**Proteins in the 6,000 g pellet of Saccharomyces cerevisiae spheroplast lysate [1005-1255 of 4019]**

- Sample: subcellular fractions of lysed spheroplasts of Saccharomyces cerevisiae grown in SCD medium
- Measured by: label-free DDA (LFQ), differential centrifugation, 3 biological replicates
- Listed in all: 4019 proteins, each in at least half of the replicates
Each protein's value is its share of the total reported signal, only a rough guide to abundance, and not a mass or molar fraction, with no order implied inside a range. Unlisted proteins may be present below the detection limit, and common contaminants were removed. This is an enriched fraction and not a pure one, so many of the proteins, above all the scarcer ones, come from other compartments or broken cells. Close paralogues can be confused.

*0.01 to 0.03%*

| Symbol | Protein name | Known location |
| --- | --- | --- |
| ABF1 | ARS-binding factor 1 | nucleus |
| ADE6 | Phosphoribosylformylglycinamidine synthase | cytoplasm |
| AHA1 | Hsp90 co-chaperone AHA1 | cytoplasm |
| AIM7 | Protein AIM7 | cytoplasm and nucleus |
| AIM9 | Altered inheritance of mitochondria protein 9, mitochondrial | mitochondrion |
| ALE1 | Lysophospholipid acyltransferase | endoplasmic reticulum |
| ALG5 | Dolichyl-phosphate beta-glucosyltransferase | endoplasmic reticulum |
| AMD1 | AMP deaminase |  |
| ANP1 | Mannan polymerase II complex ANP1 subunit | endoplasmic reticulum and Golgi |
| APD1 | Actin patches distal protein 1 | cytoplasm and nucleus |
| APE2 | Aminopeptidase 2, mitochondrial | periplasm and cytoplasm |
| ARP2 | Actin-related protein 2 | cytoplasm and cytoskeleton |
| ARP7 | Actin-related protein 7 | nucleus |
| ARP9 | Actin-like protein ARP9 | nucleus |
| ATF2 | Alcohol O-acetyltransferase 2 | lipid droplet and endoplasmic reticulum |
| ATG21 | Autophagy-related protein 21 | cytoplasm and vacuole |
| ATP18 | ATP synthase subunit J, mitochondrial | mitochondrion |
| ATP19 | ATP synthase subunit K, mitochondrial | mitochondrion |
| AVT4 | Vacuolar amino acid transporter 4 | vacuole |
| BEM2 | GTPase-activating protein BEM2/IPL2 |  |
| BOS1 | Protein transport protein BOS1 | Golgi and endoplasmic reticulum |
| BZZ1 | Protein BZZ1 | cytoplasm and cytoskeleton |
| CAB1 | Pantothenate kinase CAB1 | cytoplasm and nucleus |
| CCP1 | Cytochrome c peroxidase, mitochondrial | mitochondrion |
| CCT3 | T-complex protein 1 subunit gamma | cytoplasm |
| CCT4 | T-complex protein 1 subunit delta | cytoplasm |
| CCT7 | T-complex protein 1 subunit eta | cytoplasm |
| CCT8 | T-complex protein 1 subunit theta | cytoplasm |
| CDC14 | Tyrosine-protein phosphatase CDC14 | nucleus and nucleolus |
| CDC31 | Cell division control protein 31 | nucleus and cytoplasm |
| CHC1 | Clathrin heavy chain | cytoplasmic vesicle membrane and membrane |
| CHS3 | Chitin synthase 3 | cell membrane and bud neck |
| CIR1 | Probable electron transfer flavoprotein subunit beta | mitochondrion |
| CIS3 | Cell wall mannoprotein CIS3 | secreted and cell wall |
| CNM67 | Chaotic nuclear migration protein 67 | cytoplasm and cytoskeleton |
| COX13 | Cytochrome c oxidase subunit 13, mitochondrial | mitochondrion |
| COX5A | Cytochrome c oxidase subunit 5A, mitochondrial | mitochondrion |
| COX9 | Cytochrome c oxidase subunit 9, mitochondrial | mitochondrion |
| CSG2 | Mannosyl phosphorylinositol ceramide synthase regulatory protein CSG2 | endoplasmic reticulum |
| CST26 | 2-acyl-1-lysophosphatidylinositol acyltransferase | lipid droplet |
| CWP1 | Cell wall protein CWP1 | secreted and cell wall |
| DBP2 | ATP-dependent RNA helicase DBP2 | cytoplasm and nucleus |
| DBP5 | ATP-dependent RNA helicase DBP5 | cytoplasm and nucleus |
| DBR1 | Lariat debranching enzyme | nucleus and cytoplasm |
| DEF1 | RNA polymerase II degradation factor 1 | cytoplasm and nucleus |
| DID2 | Vacuolar protein-sorting-associated protein 46 | endosome membrane and endomembrane system |
| DIP2 | U3 small nucleolar RNA-associated protein 12 | nucleus and nucleolus |
| DPP1 | Diacylglycerol pyrophosphate phosphatase 1 | vacuole |
| ECM16 | Probable ATP-dependent RNA helicase DHR1 | nucleus and nucleolus |
| EDC3 | Enhancer of mRNA-decapping protein 3 | cytoplasm and p-body |
| EDE1 | EH domain-containing and endocytosis protein 1 | cytoplasm |
| EFR3 | Protein EFR3 |  |
| ELO1 | Fatty acid elongase 1 | endoplasmic reticulum |
| EMA19 | Efficient mitochondria targeting-associated protein 19 | endoplasmic reticulum |
| EMC10 | Endoplasmic reticulum membrane protein complex subunit 10 | endoplasmic reticulum |
| EPT1 | Choline/ethanolaminephosphotransferase 1 | Golgi |
| ERG7 | Lanosterol synthase ERG7 | lipid droplet and endoplasmic reticulum |
| ERP3 | Protein ERP3 | endoplasmic reticulum |
| ERP5 | Protein ERP5 | endoplasmic reticulum |
| ESS1 | Peptidyl-prolyl cis-trans isomerase ESS1 | cytoplasm and nucleus |
| ETR1 | Enoyl-[acyl-carrier-protein] reductase, mitochondrial | mitochondrion |
| EXG2 | Glucan 1,3-beta-glucosidase 2 | cell membrane |
| FAB1 | 1-phosphatidylinositol 3-phosphate 5-kinase FAB1 | vacuole and endosome membrane |
| FAT1 | Very long-chain fatty acid transport protein | lipid droplet and cell membrane |
| FCY2 | Purine-cytosine permease FCY2 | membrane |
| FLC2 | Flavin carrier protein 2 | endoplasmic reticulum |
| FOL2 | GTP cyclohydrolase 1 |  |
| FSH1 | Family of serine hydrolases 1 | cytoplasm and nucleus |
| FUN12 | Eukaryotic translation initiation factor 5B | cytoplasm |
| FUN26 | Nucleoside transporter FUN26 | membrane |
| FUS3 | Mitogen-activated protein kinase FUS3 | nucleus and cytoplasm |
| GCV1 | Aminomethyltransferase, mitochondrial | mitochondrion |
| GCV2 | Glycine dehydrogenase (decarboxylating), mitochondrial | mitochondrion |
| GLE1 | mRNA export factor GLE1 | nucleus and nuclear pore complex |
| GLN1 | Glutamine synthetase | cytoplasm |
| GPI13 | GPI ethanolamine phosphate transferase 3 | endoplasmic reticulum |
| GRX7 | Monothiol glutaredoxin-7 |  |
| GTB1 | Glucosidase 2 subunit beta | endoplasmic reticulum |
| HCR1 | Eukaryotic translation initiation factor 3 subunit J | cytoplasm |
| HIP1 | Histidine permease | membrane |
| HNT1 | Adenosine 5'-monophosphoramidase HNT1 |  |
| HRI1 | Protein HRI1 | cytoplasm and nucleus |
| HSP82 | ATP-dependent molecular chaperone HSP82 | cytoplasm |
| ICE2 | Protein ICE2 | endoplasmic reticulum |
| IML2 | Inclusion body clearance protein IML2 | cytoplasm and nucleus |
| IMP3 | U3 small nucleolar ribonucleoprotein protein IMP3 | nucleus and nucleolus |
| ISW1 | ISWI chromatin-remodeling complex ATPase ISW1 | nucleus |
| ITR1 | Myo-inositol transporter 1 | cell membrane |
| IVY1 | Protein IVY1 | vacuole |
| JSN1 | Protein JSN1 |  |
| KAP120 | Importin beta-like protein KAP120 | cytoplasm and nucleus |
| KEX1 | Pheromone-processing carboxypeptidase KEX1 | Golgi |
| KEX2 | Kexin | Golgi |
| KRE5 | Killer toxin-resistance protein 5 | endoplasmic reticulum |
| KRR1 | KRR1 small subunit processome component | nucleus and nucleolus |
| KTR3 | Probable mannosyltransferase KTR3 | membrane |
| KTR6 | Mannosyltransferase KTR6 | membrane |
| LEM3 | Phospholipid-transporting ATPase accessory subunit LEM3 | cell membrane |
| LHP1 | La protein homolog | nucleus |
| LOA1 | Lysophosphatidic acid:oleoyl-CoA acyltransferase 1 | lipid droplet and endoplasmic reticulum |
| LOC1 | 60S ribosomal subunit assembly/export protein LOC1 | nucleus and nucleolus |
| LSC2 | Succinate--CoA ligase [ADP-forming] subunit beta, mitochondrial | mitochondrion |
| LSM3 | LSM complex subunit LSM3 | nucleus and nucleolus |
| LSM7 | LSM complex subunit LSM7 | nucleus and nucleolus |
| LST8 | Target of rapamycin complex subunit LST8 | cell membrane and vacuole |
| MAK16 | Protein MAK16 | nucleus |
| MAK5 | ATP-dependent RNA helicase MAK5 | nucleus and nucleolus |
| MAS2 | Mitochondrial-processing peptidase subunit alpha | mitochondrion |
| MCA1 | Metacaspase-1 | cytoplasm and nucleus |
| MES1 | Methionine--tRNA ligase, cytoplasmic | cytoplasm |
| MGM101 | Mitochondrial genome maintenance protein MGM101 | mitochondrion |
| MLP1 | Protein MLP1 | nucleus and nuclear pore complex |
| MLP2 | Protein MLP2 | nucleus and cytoplasm |
| MNR2 | Manganese resistance protein MNR2 | membrane |
| MPS3 | Spindle pole body assembly component MPS3 | nucleus and cytoplasm |
| MRN1 | RNA-binding protein MRN1 | cytoplasm |
| MRPL17 | Large ribosomal subunit protein mL46 | mitochondrion |
| MRPL22 | Large ribosomal subunit protein uL22m | mitochondrion |
| MRPL8 | Large ribosomal subunit protein bL17m | mitochondrion |
| MVD1 | Diphosphomevalonate decarboxylase |  |
| MYO2 | Myosin-2 | bud neck and bud tip |
| NAP1 | Nucleosome assembly protein | cytoplasm and nucleus |
| NDI1 | Rotenone-insensitive NADH-ubiquinone oxidoreductase, mitochondrial | mitochondrion |
| NET1 | Nucleolar protein NET1 | nucleus and nucleolus |
| NFS1 | Cysteine desulfurase, mitochondrial | mitochondrion |
| NFU1 | NifU-like protein, mitochondrial | mitochondrion |
| NMD3 | 60S ribosomal export protein NMD3 | cytoplasm and nucleus |
| NOP16 | Nucleolar protein 16 | nucleus and nucleolus |
| NOT5 | General negative regulator of transcription subunit 5 | cytoplasm and nucleus |
| NSA2 | Ribosome biogenesis protein NSA2 | nucleus and nucleolus |
| NUD1 | Protein NUD1 | cytoplasm and cytoskeleton |
| NUP1 | Nucleoporin NUP1 | nucleus and nuclear pore complex |
| NUS1 | Dehydrodolichyl diphosphate synthase complex subunit NUS1 | endoplasmic reticulum and lipid droplet |
| NVJ2 | Nucleus-vacuole junction protein 2 | endoplasmic reticulum and nucleus |
| ORM1 | Protein ORM1 | endoplasmic reticulum |
| OSH6 | Oxysterol-binding protein homolog 6 | cytoplasm and cell membrane |
| OSH7 | Oxysterol-binding protein homolog 7 | cytoplasm and cell membrane |
| OST6 | Dolichyl-diphosphooligosaccharide--protein glycosyltransferase subunit OST6 | endoplasmic reticulum |
| PAM16 | Mitochondrial import inner membrane translocase subunit TIM16 | mitochondrion |
| PAM18 | Mitochondrial import inner membrane translocase subunit TIM14 | mitochondrion |
| PBN1 | Protein PBN1 | endoplasmic reticulum |
| PCS60 | Oxalate--CoA ligase | peroxisome |
| PCT1 | Choline-phosphate cytidylyltransferase | membrane |
| PEP3 | Vacuolar membrane protein PEP3 | vacuole |
| PET191 | Mitochondrial protein PET191 | mitochondrion |
| PEX11 | Peroxisomal membrane protein PMP27 | peroxisome |
| PHA2 | Probable prephenate dehydratase | cytoplasm |
| PHO90 | Low-affinity phosphate transporter PHO90 | membrane |
| PIB2 | Glutamine sensor PIB2 | vacuole |
| PKR1 | V-type ATPase assembly factor PKR1 | endoplasmic reticulum |
| PMI40 | Mannose-6-phosphate isomerase | cytoplasm |
| PNC1 | Nicotinamidase | cytoplasm and nucleus |
| PPZ1 | Serine/threonine-protein phosphatase PP-Z1 |  |
| PRE4 | Proteasome subunit beta type-7 | cytoplasm and nucleus |
| PRE5 | Proteasome subunit alpha type-6 | cytoplasm and nucleus |
| PRI2 | DNA primase large subunit |  |
| PRP45 | Pre-mRNA-processing protein 45 | nucleus |
| PRP6 | Pre-mRNA-splicing factor 6 | nucleus |
| PSE1 | Importin subunit beta-3 | cytoplasm and nucleus |
| PTH2 | Peptidyl-tRNA hydrolase 2 | cytoplasm |
| PTM1 | Membrane protein PTM1 | Golgi and early endosome membrane |
| PUF3 | mRNA-binding protein PUF3 | mitochondrion and cytoplasm |
| PUF4 | Pumilio homology domain family member 4 |  |
| PUT2 | Delta-1-pyrroline-5-carboxylate dehydrogenase, mitochondrial | mitochondrion |
| PXR1 | Protein PXR1 | nucleus and nucleolus |
| PYP1 | Polyol phosphate phosphatase PYP1 | cytoplasm and nucleus |
| RBD2 | Rhomboid-type serine protease 2 | Golgi |
| RIB4 | 6,7-dimethyl-8-ribityllumazine synthase | mitochondrion |
| RIX7 | Ribosome biogenesis ATPase RIX7 | nucleus and nucleolus |
| RLP24 | Ribosome biogenesis protein RLP24 | cytoplasm and nucleus |
| RLP7 | Ribosome biogenesis protein RLP7 | nucleus and nucleolus |
| RMD8 | Sporulation protein RMD8 | membrane |
| RNA14 | mRNA 3'-end-processing protein RNA14 | nucleus and cytoplasm |
| RNT1 | Ribonuclease 3 |  |
| RPL29 | Large ribosomal subunit protein eL29 | cytoplasm |
| RPN10 | 26S proteasome regulatory subunit RPN10 |  |
| RPN7 | 26S proteasome regulatory subunit RPN7 | nucleus |
| RRP9 | Ribosomal RNA-processing protein 9 | nucleus and nucleolus |
| RSA3 | Ribosome assembly protein 3 | nucleus and nucleolus |
| RSC2 | Chromatin structure-remodeling complex subunit RSC2 | nucleus |
| RSC9 | Chromatin structure-remodeling complex subunit RSC9 | nucleus |
| RSE1 | Pre-mRNA-splicing factor RSE1 | nucleus |
| RVS161 | Reduced viability upon starvation protein 161 | cytoplasm and cytoskeleton |
| SAS3 | Histone acetyltransferase SAS3 | nucleus |
| SBA1 | Co-chaperone protein SBA1 |  |
| SCM4 | Protein SCM4 | membrane |
| SCO1 | Protein SCO1, mitochondrial | mitochondrion |
| SCT1 | Glycerol-3-phosphate O-acyltransferase 1 | endoplasmic reticulum |
| SEC11 | Signal peptidase complex catalytic subunit SEC11 | endoplasmic reticulum |
| SEC26 | Coatomer subunit beta | cytoplasm and Golgi |
| SEC27 | Coatomer subunit beta' | cytoplasm and Golgi |
| SFH1 | Chromatin structure-remodeling complex subunit SFH1 | nucleus |
| SGT2 | Small glutamine-rich tetratricopeptide repeat-containing protein 2 | cytoplasm |
| SIL1 | Nucleotide exchange factor SIL1 | endoplasmic reticulum |
| SLY1 | Protein SLY1 | cytoplasm and membrane |
| SNF7 | Vacuolar-sorting protein SNF7 | cytoplasm and endosome membrane |
| SNQ2 | Protein SNQ2 | membrane |
| SOF1 | Protein SOF1 | nucleus and nucleolus |
| SRP72 | Signal recognition particle subunit SRP72 | cytoplasm and endoplasmic reticulum |
| SSA4 | Heat shock protein SSA4 | cytoplasm |
| SSF1 | Ribosome biogenesis protein SSF1 | nucleus and nucleolus |
| STE18 | Guanine nucleotide-binding protein subunit gamma | membrane |
| STE4 | Guanine nucleotide-binding protein subunit beta |  |
| STH1 | Nuclear protein STH1/NPS1 | nucleus |
| STT4 | Phosphatidylinositol 4-kinase STT4 |  |
| STV1 | V-type proton ATPase subunit a, Golgi isoform | endosome membrane and Golgi |
| TAF9 | SAGA complex/transcription factor TFIID complex subunit TAF9 | nucleus |
| TDA3 | Putative oxidoreductase TDA3 | cytoplasm and late endosome |
| THI7/THI72 | Thiamine transporter | membrane |
| THR1 | Homoserine kinase |  |
| TIF11 | Eukaryotic translation initiation factor 1A |  |
| TIM17 | Mitochondrial import inner membrane translocase subunit TIM17 | mitochondrion |
| TNA1 | High-affinity nicotinic acid transporter | membrane |
| TOM1 | E3 ubiquitin-protein ligase TOM1 | nucleus and nucleolus |
| TRP3 | Multifunctional tryptophan biosynthesis protein |  |
| TRP5 | Tryptophan synthase |  |
| TRX2 | Thioredoxin-2 | cytoplasm and Golgi |
| TSC3 | Serine palmitoyltransferase-regulating protein TSC3 | endoplasmic reticulum |
| TY1A-PR1/TY1A-A/TY1A-DR4/… | Transposon Ty1-PR1 Gag polyprotein | cytoplasm |
| UBX7 | UBX domain-containing protein 7 | endoplasmic reticulum |
| UFE1 | Syntaxin UFE1 | endoplasmic reticulum |
| URA3 | Orotidine 5'-phosphate decarboxylase |  |
| URB1 | Nucleolar pre-ribosomal-associated protein 1 | nucleus and nucleolus |
| USA1 | U1 SNP1-associating protein 1 | endoplasmic reticulum |
| UTP18 | U3 small nucleolar RNA-associated protein 18 | nucleus and nucleolus |
| UTP7 | U3 small nucleolar RNA-associated protein 7 | nucleus and nucleolus |
| VAM3 | Syntaxin VAM3 | vacuole |
| VAM7 | Vacuolar morphogenesis protein 7 | vacuole |
| VBA1 | Vacuolar basic amino acid transporter 1 | vacuole |
| VIP1 | Inositol hexakisphosphate and diphosphoinositol-pentakisphosphate kinase | cytoplasm and cytoskeleton |
| VPH2 | Vacuolar ATPase assembly integral membrane protein VPH2 | endoplasmic reticulum |
| VPS34 | Phosphatidylinositol 3-kinase VPS34 | Golgi and endosome membrane |
| VRP1 | Verprolin | cytoplasm and cytoskeleton |
| VTC5 | Vacuole transporter chaperone complex subunit 5 | vacuole |
| YBR287W | Uncharacterized transporter YBR287W | membrane |
| YCR016W | Uncharacterized protein YCR016W |  |
| YGR266W | Uncharacterized protein YGR266W |  |
| YIM1 | Protein YIM1 | lipid droplet and mitochondrion |
| YKL063C | Uncharacterized protein YKL063C |  |
| YLH47 | LETM1 domain-containing protein YLH47, mitochondrial | mitochondrion |
| YLR225C | Uncharacterized SVF1-like protein YLR225C | cytoplasm |
| YME1 | Mitochondrial inner membrane i-AAA protease supercomplex subunit YME1 | mitochondrion |
| YML6 | Large ribosomal subunit protein uL4m | mitochondrion |
| YMR099C | Glucose-6-phosphate 1-epimerase |  |
| YMR209C | Uncharacterized protein YMR209C | membrane |
| YNL115C | Uncharacterized vacuolar membrane protein YNL115C | vacuole |
| YOR342C | Uncharacterized protein YOR342C | cytoplasm and nucleus |
| YPK3 | Serine/threonine-protein kinase YPK3 | cytoplasm |
| YPK9 | Vacuolar cation-transporting ATPase YPK9 | vacuole |
| YPL225W | Protein PBDC1 homolog | cytoplasm |
| YPR1 | Aldehyde reductase YPR1 | cytoplasm |